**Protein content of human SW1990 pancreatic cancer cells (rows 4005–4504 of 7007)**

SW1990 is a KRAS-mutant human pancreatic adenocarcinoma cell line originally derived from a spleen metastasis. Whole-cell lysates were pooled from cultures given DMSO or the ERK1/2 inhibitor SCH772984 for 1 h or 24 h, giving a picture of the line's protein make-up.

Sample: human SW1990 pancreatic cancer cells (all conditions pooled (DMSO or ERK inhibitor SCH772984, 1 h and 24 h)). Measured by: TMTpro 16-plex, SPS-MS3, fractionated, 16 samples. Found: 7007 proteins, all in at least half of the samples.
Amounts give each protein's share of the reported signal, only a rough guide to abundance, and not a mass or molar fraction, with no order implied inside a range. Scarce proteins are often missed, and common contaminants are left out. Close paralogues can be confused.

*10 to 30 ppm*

ABCB10
ABCC4
ABCD1
ABHD11
ACOT8
ACP6
ADAP1
ADIRF
ADPRS
AFF3
AKAP11
ALG3
ALG9
ALOX5
AMOTL1
AMOTL2
ANAPC7
ANKS1A
ANKZF1
APOOL
APTX
ARFIP2
ARHGAP10
ARHGEF16
ARHGEF5
ARL8A
ASDURF
ASPM
ATF7
ATG16L1
ATG4B
ATG5
ATG9A
ATL2
ATP5MF
ATRIP
ATXN3
AURKB
BAG1
BBX
BCL10
BECN1
BLM
BMP2K
BNIP1
BPHL
BRAT1
BRCC3
BRD3
BRD8
BUB1
C1orf174
CAPN7
CASKIN2
CBL
CBLL1
CBR3
CBX4
CC2D1B
CCDC134
CD99L2
CDH5
CDK5
CDK9
CENPE
CENPK
CEP152
CEP350
CEP43
CEP55
CHD3
CHEK1
CHEK2
CHTF18
CIZ1
CLASRP
CLIC5
CLN5
CLP1
CMC4
CNNM3
CNOT4
COG7
COMTD1
COQ9
COX7A2L
CPVL
CRACDL
CRBN
CREBBP
CRYBG2
CST3
CSTF2
DAAM1
DAD1
DAPK1
DAXX
DBT
DCAF1
DCAF5
DCAF8
DCP1A
DDA1
DDX19B
DDX31
DENND3
DGLUCY
DGUOK
DHTKD1
DHX35
DNAAF2
DNAJB4
DNAJC1
DOCK4
DPCD
DRAP1
DUSP4
DYNLT1
DYNLT3
ECM1
ECSIT
EDIL3
EFNB2
EHHADH
EIF4E2
EIF5A2
ELMO3
ELP4
EMC2
EPHB2
ERBB2
ERCC3
ERI3
ESPL1
EVI5
EXOSC4
FAM111A
FAM210A
FAM234A
FAM76A
FBXL6
FECH
FIBP
FKBP14
FKBP7
FKBPL
FOSL1
FRAS1
FRG1
GAA
GDF15
GID8
GIGYF1
GLRX
GNG5/GNG5B
GPAT4
GPR108
GSDMD
GSK3A
GSTT2B/GSTT2
GTF2A1
GTF2B
GTF2E1
GTF2E2
GTF2H3
GTF3C2
GTPBP6
H6PD
HDAC6
HIP1R
HSPA13
IFT88
IGFBP3
INTS2
INTS4
INTS5
INTS6
IREB2
IRS1
ISOC2
ITGB5
KAT7
KATNA1
KCTD10
KIAA0319L
KIAA1143
KIAA1191
KIF13A
KIF16B
KIF1A
KLF16
KNL1
KTI12
LAMP2
LAMTOR2
LANCL2
LOXL2
LRATD2
LRCH3
LRP10
LRSAM1
LSR
LTV1
LY6D
MACO1
MAEA
MAP2K4
MAP3K5
MAP4K4
MAPK14
MAPKAPK3
MCEE
MED13
MED8
METTL5
MFSD10
MGA
MGAT1
MICAL2
MIEF1
MINPP1
MIOS
MKLN1
MKRN2
MLST8
MMP2
MPHOSPH8
MRPL13
MRPL28
MRPL34
MRPL35
MRPS11
MRPS18A
MRPS28
MSRB3
MT1F
MTMR6
MXRA8
MYL9
MYO19
NAA20
NAB2
NAGA
NAGLU
NAT1
NBEAL2
NCBP2
NCKIPSD
NCOA3
NDUFAF3
NEDD1
NEPRO
NFKBIB
NFS1
NGLY1
NHEJ1
NIPBL
NIT1
NKTR
NMES1
NOB1
NOL4L
NOP10
NPM3
NQO2
NR2C2
NR2F1
NRBF2
NUDT19
NUSAP1
OCLN
ORC2
ORC4
ORC5
OSBPL10
OSBPL1A
OXR1
PANK2
PARL
PARP12
PCGF2
PCIF1
PCNT
PDCD4
PDCL3
PEDS1
PELO
PEX1
PEX16
PFKFB3
PGGT1B
PHC3
PHF10
PHF14
PHF23
PHKA2
PIBF1
PIK3C2B
PLD3
PLEKHH2
PLGRKT
PNMA2
POFUT2
POLE
POLG
POLR1D
POLR2I
POLR3C
POLR3E
POM121C
PPHLN1
PPOX
PPP1CC
PPP1R12C
PPP1R3D
PPP1R9A
PPP2R1B
PPP6R2
PRC1
PRKAB2
PRPF38B
PRPF39
PRSS23
PRXL2B
PSPH
PTPN18
PTPN2
PTPRJ
PTRHD1
PUDP
PUS7L
PVR
QRSL1
QTRT1
R3HCC1
RAB12
RAB2B
RAB3B
RABGAP1L
RABGGTB
RABL3
RAF1
RALGAPB
RANBP10
RASA2
RB1CC1
RBM33
RECQL5
REEP4
RFX1
RILPL1
RIOX1
RMC1
RMND5A
RNF181
RP2
RPP38
RPS6KA5
RPUSD2
RRP36
RSAD2
RSBN1
RXRB
S100P
SAMD1
SAP130
SBF1
SDE2
SELENOH
SELENOI
SENP3
SERPINB8
SGF29
SH3BP4
SIN3B
SIRT1
SIRT5
SLAIN2
SLC12A4
SLC1A4
SLC27A4
SLC35B2
SLC39A10
SLC9A6
SMAD4
SMARCAD1
SMARCD1
SMC5
SMG9
SMIM12
SMYD2
SNF8
SNRPF
SOWAHC
SOX7
SPATA20
SPG7
SPIN1
SPINT2
SPRYD4
SRCAP
SRXN1
STAP2
STBD1
STEEP1
STK38L
STX16
STX6
STXBP4
SUDS3
SURF2
SURF4
SUSD5
SUZ12
SYVN1
TARBP2
TASOR2
TAX1BP3
TBCK
TDP1
TDRKH
TEFM
TEP1
TEX264
TGFB1
TGFBRAP1
THNSL1
TIMM22
TLE1
TLE3
TMED8
TMEM165
TMEM230
TMEM63B
TMTC3
TNRC6A
TOM1L1
TPD52L1
TRAFD1
TRAPPC6B
TRIM11
TRIM14
TRIM22
TRIM27
TRIM32
TRIM4
TRIT1
TRMT2A
TRPM4
TSPAN6
TSPYL1
TSSC4
TTC19
TTC27
TTC39C
TTC9C
TTK
TWSG1
UBAC2
UBE2A
UBE2D1/UBE2D4
UBE2G1
UBE2G2
UBE2Q1
UBE4B
UBN1
UBR3
UNC93B1
URB2
USP18
UTP11
UXT
VMA12
VPS13D
VPS25
VPS37B
WARS2
WASH3P/WASH2P/WASHC1
WASHC3
WDR89
WFS1
WRNIP1
WWTR1
XDH
XIAP
XPO4
XPO6
ZEB1
ZFAND1
ZFP91
ZFX/ZFY
ZFYVE19
ZFYVE21
ZMAT2
ZMYM1
ZNF148
ZNF281
ZNF593
ZNF687
ZRSR2/ZRSR2P1